# CCDC134 knockout versus control in mouse Hoxb8-derived macrophages

Hoxb8-immortalized myeloid progenitors from C57BL/6 mice were edited with CRISPR guides against Ccdc134 or against Renilla luciferase as a control, then differentiated into macrophages. CCDC134 is an endoplasmic reticulum protein that binds and stabilizes the chaperone Gp96 (Hsp90b1). Gp96 is needed to fold Toll-like receptors and some other surface proteins. Whole-cell proteomes of the two lines were compared.

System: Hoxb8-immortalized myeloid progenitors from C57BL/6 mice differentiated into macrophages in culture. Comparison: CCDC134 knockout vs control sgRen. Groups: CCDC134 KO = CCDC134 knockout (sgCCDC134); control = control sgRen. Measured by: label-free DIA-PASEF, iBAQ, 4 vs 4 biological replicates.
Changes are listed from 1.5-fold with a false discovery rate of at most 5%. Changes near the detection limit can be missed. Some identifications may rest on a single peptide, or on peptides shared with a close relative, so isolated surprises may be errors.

Of 5976 proteins tested, 44 were higher and 150 lower in “CCDC134 KO” than in “control”.

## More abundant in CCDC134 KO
Rbm15b: 5.1-fold; Sell: 4.3-fold; Ttf1: 4.1-fold; Mgam: 3.4-fold; Epha2: 3-fold; Mmp9: 2.9-fold; Klk1b11: 2.6-fold; Gen1: 2.5-fold; Edem1: 2.3-fold.
Abca13: 2.3-fold; Ifitm1: 2.3-fold; Kif5a: 2.1-fold; Hid1: 2.1-fold; Paip2: 2-fold; Tgfb1: 2-fold; Pram1: 2-fold; S100a8: 2-fold; Klra17: 1.9-fold.
Alox5: 1.9-fold; Raet1d: 1.9-fold; Oard1: 1.9-fold; S100a9: 1.9-fold; Padi4: 1.8-fold; Pgm2l1: 1.8-fold; Dnajc3: 1.7-fold; Tiam2: 1.7-fold; Rbpms: 1.7-fold.
Nt5e: 1.7-fold; Ivl: 1.6-fold; Add3: 1.6-fold; Svip: 1.6-fold; Havcr2: 1.6-fold; Slc38a2: 1.6-fold; Chil3: 1.6-fold; Tnfsf9: 1.6-fold; Metrnl: 1.6-fold.
Pdlim7: 1.6-fold; Fdps: 1.5-fold; Cwf19l2: 1.5-fold; Ccl6: 1.5-fold; Dusp6: 1.5-fold; Sort1: 1.5-fold; Flnb: 1.5-fold; Myo1d: 1.5-fold.

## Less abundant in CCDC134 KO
Ly86: 12-fold; Ifit3: 6.3-fold; Ifit1bl2: 5.9-fold; Ifit2: 5.4-fold; Marcks: 5.1-fold; Cd180: 4.6-fold; Tlr13: 4.5-fold; Ifi211: 4.1-fold; Ifit1: 4-fold; Hsp90b1: 3.9-fold; Tlr1: 3.8-fold; Gm12250: 3.5-fold; Isg15: 3.4-fold; Rasa4: 3.4-fold; Tlr2: 3.4-fold; Cmpk2: 3.1-fold; Tlr9: 3-fold; Ifi204: 2.9-fold; Fcgr1: 2.8-fold.
Arl5c: 2.7-fold; Rgs1: 2.7-fold; Slfn5: 2.7-fold; Dpp4: 2.6-fold; Galc: 2.6-fold; Lgals3bp: 2.6-fold; Aif1: 2.5-fold; Cd36: 2.5-fold; Clec4a1: 2.4-fold; Pid1: 2.3-fold; Bst2: 2.3-fold; Gbp2: 2.3-fold; Tlr7: 2.3-fold; Oas3: 2.3-fold; Phf11b: 2.3-fold; Itgax: 2.2-fold; Tlr8: 2.2-fold; Neu1: 2.2-fold; Pzp: 2.2-fold.
Irgm1: 2.1-fold; Slfn1: 2.1-fold; Igtp: 2.1-fold; Man2a2: 2.1-fold; Gpx3: 2.1-fold; Irf7: 2.1-fold; Xaf1: 2-fold; Lpl: 2-fold; Mgat1: 2-fold; Tlr4: 2-fold; Acod1: 2-fold; Anpep: 2-fold; Ctsh: 2-fold; Ccr5: 2-fold; Plxna1: 2-fold; Scarb2: 2-fold; Ms4a4a: 2-fold; S1pr2: 2-fold; Fth1: 1.9-fold.
Ca13: 1.9-fold; Flrt2: 1.9-fold; Trex1: 1.9-fold; Ass1: 1.9-fold; Sgsh: 1.9-fold; Dhx58: 1.9-fold; Trim30d: 1.9-fold; Fabp4: 1.9-fold; Hexb: 1.9-fold; B3gnt8: 1.9-fold; Man2b1: 1.9-fold; Phf11: 1.9-fold; Folr2: 1.9-fold; Oas1a: 1.9-fold; C4b: 1.9-fold; Abhd12: 1.8-fold; Itga4: 1.8-fold; Gvin1: 1.8-fold; Sp100: 1.8-fold.
Ifi203: 1.8-fold; Rigi: 1.8-fold; Acsf2: 1.8-fold; Ahnak2: 1.8-fold; Hpgds: 1.7-fold; Mndal: 1.7-fold; Mcl1: 1.7-fold; Cd274: 1.7-fold; Syngr1: 1.7-fold; Calhm6: 1.7-fold; Dipk2a: 1.7-fold; Stat2: 1.7-fold; Tubb2b: 1.7-fold; Gmpr: 1.7-fold; Samd9l: 1.7-fold; Slc12a7: 1.7-fold; Siae: 1.7-fold; Parp14: 1.7-fold; Selenom: 1.7-fold.
Tor3a: 1.7-fold; Tor2a: 1.7-fold; C3: 1.6-fold; Hpse: 1.6-fold; Gdpd1: 1.6-fold; Bcl2l11: 1.6-fold; Sp110: 1.6-fold; Colgalt1: 1.6-fold; Naglu: 1.6-fold; Glb1l: 1.6-fold; Slc15a4: 1.6-fold; Ube2l6: 1.6-fold; Naga: 1.6-fold; Nup210: 1.6-fold; Sod2: 1.6-fold; Rtp4: 1.6-fold; Parp9: 1.6-fold; Plbd2: 1.6-fold; Basp1: 1.6-fold.
Acvrl1: 1.6-fold; Lrpap1: 1.6-fold; Tmem201: 1.6-fold; Tm2d2: 1.6-fold; Hexa: 1.6-fold; Atp6v0d2: 1.6-fold; Mfge8: 1.6-fold; Mfsd12: 1.6-fold; Trim14: 1.6-fold; Tmem106a: 1.6-fold; Tmem38b: 1.6-fold; Gstk1: 1.6-fold; Dse: 1.6-fold; Nme4: 1.6-fold; Trim34a: 1.6-fold; Scpep1: 1.6-fold; Slc37a2: 1.6-fold; Macrod1: 1.5-fold; Gpx1: 1.5-fold.
Cd63: 1.5-fold; Cyth1: 1.5-fold; Tor1aip2: 1.5-fold; Hmox1: 1.5-fold; Kdm5a: 1.5-fold; Rsad2: 1.5-fold; Rhoc: 1.5-fold; Gusb: 1.5-fold; Dtx3l: 1.5-fold; Slc11a1: 1.5-fold; Slc11a2: 1.5-fold; Slc7a8: 1.5-fold; Ifih1: 1.5-fold; Clec2d: 1.5-fold; Manba: 1.5-fold; Glb1: 1.5-fold.

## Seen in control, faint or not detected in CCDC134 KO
Ccdc134: 4/4 replicates.

Ccdc134 was detected only in control cells. Gp96 is about fourfold lower in the knockout, together with its clients TLR1, TLR2, TLR9 and TLR13 and the CD180–Ly86 (MD-1) complex. Interferon-stimulated proteins such as Ifit1–3 and Isg15 are also lower, while several neutrophil-associated proteins (S100a8, S100a9, Mmp9, L-selectin, Padi4) are higher, which may reflect a slight shift in how the progenitors differentiated. The four replicates per group are cultures of a single edited line each, not cells from separate mice.